## Auxin-responsive GH3 family protein (At5g13360) in Arabidopsis thaliana

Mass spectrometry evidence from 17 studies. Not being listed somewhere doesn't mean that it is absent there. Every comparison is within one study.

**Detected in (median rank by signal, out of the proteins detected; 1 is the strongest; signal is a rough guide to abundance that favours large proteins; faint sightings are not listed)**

• seed  #1800 of 7800 (1 study)
• root  #2100 of 6600 (3 studies, 2000 to 2300)
• seedling  #2000 of 3800 (6 studies, 1500 to 2500)
• seedling (Arabidopsis thaliana with Actinacidiphila bryophytorum)  #1600 of 2400 (1 study)
• whole plant  #2500 of 4900 (3 studies, 2100 to 4500)

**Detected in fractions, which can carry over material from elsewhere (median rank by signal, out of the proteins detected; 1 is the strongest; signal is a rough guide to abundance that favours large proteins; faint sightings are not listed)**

• hypocotyl, cytosol  #740 of 2900 (1 study)
• seed, monosomes  #1500 of 6300 (1 study)
• seed, polysomes  #1700 of 6400 (1 study)
• cell suspension culture, soluble fraction  #1700 of 6000 (1 study)

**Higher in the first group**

• imbibed (48 h) vs freshly harvested seeds, polysomal fraction [seeds of Arabidopsis thaliana accession Col-0]: 3.3× (n=3)
• 150 mM NaCl for 2 days vs untreated, in Col-0 [seedlings of Arabidopsis thaliana Col-0]: 2.6× (n=3)

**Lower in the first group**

• Cvi-0 vs Col-0, imbibed seeds, polysomal fraction [seeds of Arabidopsis thaliana accession Cvi-0 vs seeds of Arabidopsis thaliana accession Col-0]: 2.5× (n=3)
• 72 h white light vs 0 h (etiolated) [whole seedlings of Arabidopsis thaliana Col-0 grown 3 days in the dark]: 1.8× (n=3)
• 96 h white light vs 0 h (etiolated) [whole seedlings of Arabidopsis thaliana Col-0 grown 3 days in the dark]: 2.4× (n=3)